Title: Mrrf Ribosome-recycling factor, mitochondrial, Rattus norvegicus

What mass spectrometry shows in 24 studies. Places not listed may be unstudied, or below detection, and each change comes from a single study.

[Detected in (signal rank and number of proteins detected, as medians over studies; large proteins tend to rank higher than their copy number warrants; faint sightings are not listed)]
- INS-1E cells; rank 2900 of 10000 (1 study)
- heart left ventricle; rank 1600 of 3000 (2 studies, 1400 to 1900)
- heart ventricle; rank 1400 of 2100 (1 study)
- right ventricle; rank 2200 of 5300 (1 study)
- left ventricle; rank 2200 of 5400 (1 study)
- heart; rank 2100 of 4300 (6 studies, 550 to 3600)
- INS-1 cells; rank 2600 of 5000 (1 study)
- cerebral cortex; rank 2400 of 3900 (1 study)
- INS-1 832/13 cells; rank 2200 of 3200 (1 study)
- cerebellar white matter; rank 3100 of 4900 (1 study)
- left atrium; rank 3400 of 5600 (1 study)
- right atrium; rank 3400 of 5700 (1 study)
- neurointermediate lobe of pituitary; rank 4300 of 7400 (2 studies, 3800 to 4900)
- cultured neuronal cells; rank 4200 of 6300 (1 study)
- bone marrow mesenchymal stromal cells; rank 4600 of 7300 (1 study)
- hippocampus; rank 5300 of 8500 (2 studies, 4900 to 5800)

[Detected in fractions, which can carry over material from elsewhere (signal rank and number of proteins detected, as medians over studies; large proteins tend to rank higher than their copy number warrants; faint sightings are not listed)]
- INS-1E cells, membranes; rank 1300 of 9300 (1 study)

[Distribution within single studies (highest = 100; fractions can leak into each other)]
- right ventricle 100, left ventricle 95, right atrium 31, left atrium 30
- fractions of INS-1E cells: membranes 100, whole 39, nucleus 9, cytoplasm 1

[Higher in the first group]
- liver of rats | ZSF1 obese HFpEF vs WKY control | 1.7-fold (n=5)

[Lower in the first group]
- neonatal rat ventricular myocytes in culture | Tbx18 transduction vs GFP transduction | 1.4-fold (n=5)
- primary cells from DMBA-induced mammary tumours of female Wistar rats, expanded in culture | 3D spheroid culture vs 2D monolayer culture | 1.8-fold (n=5)

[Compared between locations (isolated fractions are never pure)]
- Rattus norvegicus INS-1E cells | cytoplasm vs total lysate | 43-fold lower (n=3)
- Rattus norvegicus INS-1E cells | membrane fraction vs total lysate | 2.1-fold higher (n=3)
- Rattus norvegicus INS-1E cells | nucleus vs total lysate | 4.6-fold lower (n=3)
- heart tissue of rats | left atrium vs left ventricle | 2.8-fold lower (n=3)
- heart tissue of rats | right atrium vs right ventricle | 3.2-fold lower (n=3)